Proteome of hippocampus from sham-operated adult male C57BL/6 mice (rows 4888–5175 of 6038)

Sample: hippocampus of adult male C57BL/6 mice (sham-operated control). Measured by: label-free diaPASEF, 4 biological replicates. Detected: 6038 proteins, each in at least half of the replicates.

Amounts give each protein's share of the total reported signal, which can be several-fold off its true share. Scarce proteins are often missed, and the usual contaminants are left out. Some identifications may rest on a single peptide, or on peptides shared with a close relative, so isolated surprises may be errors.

Gene name	Share (ppm)	Seen in
Zbtb20	13	4/4
Fhl2	13	4/4
Thoc1	13	4/4
Pde8b	13	4/4
Snx10	13	3/4
Arl10	13	3/4
Slc15a2	13	4/4
Ip6k1	13	4/4
Tmem63c	13	4/4
Wdr81	13	4/4
Eml4	13	4/4
Lsm14b	13	4/4
Fads1	13	3/4
Abcb11	13	4/4
Clec16a	13	4/4
Smarcd3	13	4/4
Sltm	13	4/4
Pla2g15	13	4/4
Ctss	13	4/4
Igsf9b	13	4/4
Hspa14	13	4/4
Tab1	13	4/4
Yipf3	13	4/4
Usp25	13	4/4
Trip12	13	4/4
Mrpl3	13	4/4
Usp19	13	4/4
Crot	13	4/4
Ferry3	13	4/4
Ctdp1	13	4/4
Slc25a17	13	4/4
Aif1l	13	4/4
Wdr6	13	3/4
Mxra7	13	4/4
Rhbdd2	13	4/4
Nfyb	13	4/4
P0C913	13	4/4
Otulin	13	4/4
Cstf3	13	4/4
Garem1	13	4/4
Cd44	13	4/4
Zranb2	13	4/4
Ttc3	13	4/4
Apba2	13	4/4
Irs2	13	4/4
Adcy8	13	4/4
Ttc39b	13	4/4
Gabra4	13	4/4
Slc4a2	13	3/4
Cpsf1	13	4/4
Adgrl2	13	4/4
Nup210	13	4/4
Mon1a	13	4/4
Vps37c	13	4/4
Ptbp3	13	4/4
Poglut1	13	4/4
Fxyd7	13	3/4
Dnajc10	13	4/4
Gosr1	13	4/4
Map4k2	13	4/4
Mrps25	13	4/4
Bnip2	13	4/4
Nacc1	13	4/4
Atpaf2	13	4/4
Elac2	13	4/4
Rbck1	13	4/4
Cntnap5a	13	4/4
Slc43a2	13	4/4
Dtnb	13	4/4
Pcid2	13	4/4
Fdx1	13	3/4
Slc36a1	13	4/4
Ubap2	13	4/4
Tmem167a	13	4/4
Trmu	13	4/4
Ppp1r14c	13	4/4
Xrn2	13	4/4
Coq8b	13	4/4
Lmtk2	13	4/4
Rnf2	13	4/4
Ctcf	13	4/4
Nectin3	12	4/4
Map2k5	12	4/4
Ube2j1	12	4/4
Sbf2	12	4/4
Snx13	12	4/4
Shfl	12	4/4
Nadk	12	4/4
Vcpkmt	12	4/4
Smchd1	12	4/4
Nudt7	12	4/4
Xrn1	12	4/4
Hecw1	12	4/4
Slc33a1	12	4/4
Ca11	12	3/4
Kcnn2	12	4/4
Plekha1	12	4/4
Pigt	12	4/4
Rpl39	12	4/4
Rabep2	12	4/4
Zwint	12	4/4
Nufip2	12	4/4
Q8BN57	12	4/4
Mrpl10	12	3/4
Afg1l	12	4/4
Srpra	12	4/4
Niban2	12	4/4
Slc5a3	12	4/4
Tmem126b	12	4/4
Ikbkg	12	4/4
Ca10	12	3/4
Ttc5	12	4/4
Tbc1d8b	12	4/4
Bid	12	4/4
Phax	12	4/4
Septin10	12	4/4
Mmaa	12	4/4
Mdga1	12	4/4
Rpa2	12	4/4
Nup43	12	4/4
Rnf220	12	4/4
Mgst1	12	4/4
Ddrgk1	12	3/4
Plin4	12	4/4
Mrpl13	12	4/4
Cyp2j6	12	4/4
Ephb6	12	4/4
Fuom	12	4/4
Cnot10	12	4/4
Gab1	12	4/4
Sema4d	12	4/4
Rbfox1	12	4/4
Slc24a3	12	3/4
Dnajb12	12	4/4
Klhl3	12	4/4
Sh2d3c	12	4/4
Brinp2	12	4/4
Pih1d1	12	4/4
Prmt7	12	4/4
Mia3	12	4/4
Impdh1	12	4/4
Kcnip3	12	4/4
Hlcs	12	4/4
Pygl	12	4/4
Xpo6	12	4/4
Il1rapl1	12	4/4
Gskip	12	4/4
Mterf2	12	4/4
Oxnad1	12	4/4
Q8VE95	12	4/4
Ighg1	12	3/4
Sec14l1	12	4/4
Pi4kb	12	4/4
Pja2	12	4/4
Phldb1	12	4/4
Nasp	12	4/4
Mapk8ip2	12	4/4
Tmod3	12	4/4
Adcy3	12	4/4
Snrk	12	4/4
Nxf1	12	4/4
Morc2a	12	4/4
Npdc1	12	4/4
Dynlt3	12	4/4
Pom121	12	3/4
Suox	12	4/4
Jtb	12	4/4
Ralgps1	12	4/4
Pdcl	12	4/4
S100a5	12	4/4
Nf2	12	4/4
Capg	12	4/4
Pank3	12	4/4
Ubl7	12	4/4
Ppp1r37	12	4/4
Adam17	12	3/4
Inpp5k	12	4/4
Plekha2	12	3/4
Zdhhc17	12	4/4
Fbxl20	12	4/4
Slc13a3	12	4/4
Rftn1	12	4/4
Sephs2	12	4/4
Jakmip1	12	4/4
Usp30	12	4/4
Phospho2	12	3/4
Camta2	12	4/4
Smpdl3a	12	4/4
Irf2bpl	12	4/4
Sf3b4	12	4/4
Kat7	12	4/4
Fen1	12	4/4
Dyrk1b	12	4/4
Nat8l	12	4/4
Mrpl55	12	4/4
Slc25a35	12	4/4
Sppl2b	11	4/4
Agps	11	4/4
Q9CPS8	11	3/4
Clcn2	11	4/4
Ppcs	11	4/4
Bad	11	4/4
Pik3cb	11	4/4
Exosc6	11	4/4
Vldlr	11	4/4
Adhfe1	11	4/4
Dock2	11	3/4
Rfx3	11	4/4
Rnf121	11	3/4
Ythdf1	11	4/4
Slc25a32	11	4/4
Ubp1	11	4/4
Dcaf11	11	4/4
Tenm3	11	4/4
Stard7	11	4/4
Selenos	11	4/4
Commd8	11	4/4
Itga6	11	4/4
Sparc	11	4/4
Psenen	11	4/4
Dmap1	11	4/4
Fbxw5	11	4/4
Vma22	11	4/4
Ccdc88a	11	4/4
Ints3	11	4/4
Slitrk3	11	4/4
Ddx21	11	4/4
Rictor	11	4/4
Enpp5	11	4/4
Ndfip2	11	4/4
Pde8a	11	4/4
Tmem114	11	4/4
Pja1	11	4/4
Tab3	11	4/4
Rock1	11	4/4
Lipe	11	4/4
Smpd4	11	4/4
Gdpd5	11	4/4
Rfk	11	4/4
Tmem143	11	4/4
Anapc4	11	4/4
Ebag9	11	4/4
Lysmd1	11	4/4
Spin1	11	4/4
Sart1	11	4/4
Cnot2	11	4/4
Pfdn5	11	4/4
Ablim3	11	4/4
Marf1	11	3/4
Nup50	11	3/4
Gosr2	11	4/4
Fermt3	11	4/4
Anapc5	11	4/4
Ikbkb	11	4/4
Far1	11	4/4
Srpk1	11	4/4
Use1	11	4/4
Myo1c	11	4/4
Scamp2	11	4/4
Sema4a	11	4/4
Ankrd49	11	3/4
Tmem192	11	4/4
Tcf25	11	4/4
Atg4c	11	3/4
Tprkb	11	4/4
Dffa	11	4/4
Slc25a13	11	4/4
Rwdd2a	11	4/4
Tlcd4	11	4/4
Kng1	11	4/4
Aar2	11	4/4
Nanp	11	4/4
Steep1	11	4/4
Q6PIU9	11	4/4
Gba1	11	4/4
Kcnab3	11	4/4
Gas2l1	11	4/4
Pank1	11	4/4
Ppp1r12b	11	4/4
Sdk2	11	4/4
Ttc9c	11	4/4
Ppp1r8	11	4/4
Cfh	11	4/4
Ipo13	11	4/4
Dgat1	11	4/4
Rpap3	11	4/4
Drp2	11	4/4
Egln1	11	4/4